# PHO4 – Phosphate system positive regulatory protein PHO4, Saccharomyces cerevisiae

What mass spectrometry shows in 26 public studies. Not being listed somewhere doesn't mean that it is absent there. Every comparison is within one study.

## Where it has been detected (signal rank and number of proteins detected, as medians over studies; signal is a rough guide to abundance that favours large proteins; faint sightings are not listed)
cultured cells — no. 2000 of 3700 (16 studies, middle half 1700 to 2200)

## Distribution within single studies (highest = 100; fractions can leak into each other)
fractions of cultured cells: 50 kDa filter retentate 100, 30 kDa filter retentate 74, 100 kDa filter retentate 10

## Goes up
Saccharomyces cerevisiae cells; 2 h recovery vs YPE growth, wild type: 2-fold (n=3)
haploid Saccharomyces cerevisiae cells grown in SCD medium; prior heat shock vs no heat shock, 1 h glucose starvation: 2.7-fold (n=4)
haploid Saccharomyces cerevisiae cells grown in SCD medium; prior heat shock vs no heat shock, 1 h glucose starvation with antimycin A: 1.5-fold (n=4)

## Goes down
wild-type Saccharomyces cerevisiae cells grown in SCD medium; tunicamycin (4 h) vs untreated, in rpn4 deletion cells: 2.1-fold (n=4)
chromatin fraction of alpha-factor G1-arrested Saccharomyces cerevisiae cells; Zeocin vs untreated, in wild-type cells: 1.5-fold (n=3)
Saccharomyces cerevisiae BY4741 cells; 2 h glycerol at 37°C vs glucose, wild type: 1.8-fold (n=4)
clarified lysate of Saccharomyces cerevisiae BY4742 cells from log-phase culture; desiccated and rehydrated soluble fraction vs total lysate: 1.6-fold (n=3)

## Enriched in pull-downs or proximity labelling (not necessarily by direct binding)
pull-downs with DNA baits from soluble protein extracts of wild-type Saccharomyces cerevisiae cells; telomeric DNA bait vs control DNA bait pull-down: 4.3-fold (n=4)
anti-GFP pull-downs from rapamycin-treated Saccharomyces cerevisiae cells; eGFP-Atg8 pull-down (wild-type Ede1) vs untagged control: 8.1-fold (n=4)
anti-GFP pull-downs from rapamycin-treated Saccharomyces cerevisiae cells; eGFP-Atg8 pull-down (Ede1 AIM mutant) vs untagged control: 8.8-fold (n=4)
anti-GFP pull-downs from rapamycin-treated Saccharomyces cerevisiae cells; eGFP-Atg8 pull-down vs untagged control: 2.6-fold (n=4)

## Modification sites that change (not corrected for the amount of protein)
S114 and/or S128 phosphorylation (P07270): Saccharomyces cerevisiae BY4741 cells; starvation vs exponential growth: 19-fold lower (n=2)
S152 phosphorylation (P07270): Saccharomyces cerevisiae BY4741 cells; starvation vs exponential growth: 16-fold lower (n=2)
S242 phosphorylation (P07270): Saccharomyces cerevisiae cells grown in SD medium; 8 days of starvation vs exponential growth, both untreated: 3-fold lower (n=3)
S242 phosphorylation (P07270): Saccharomyces cerevisiae wild-type cells grown in synthetic dextrose complete medium; nitrogen starvation vs exponential growth, wild type: 1.7-fold higher (n=6)
S242 phosphorylation (P07270): Saccharomyces cerevisiae BY4741 cells; starvation vs exponential growth: 14-fold lower (n=2)
S243 phosphorylation (P07270): Saccharomyces cerevisiae cells grown in synthetic dextrose complete medium; rapamycin for 1 h vs untreated, in npr1 deletion cells: 2.9-fold lower (n=3)
S243 phosphorylation (P07270): Saccharomyces cerevisiae wild-type cells grown in synthetic dextrose complete medium; nitrogen starvation vs exponential growth, wild type: 2.4-fold lower (n=6)
S243 phosphorylation (P07270): Saccharomyces cerevisiae BY4741 cells; starvation vs exponential growth: 11-fold lower (n=2)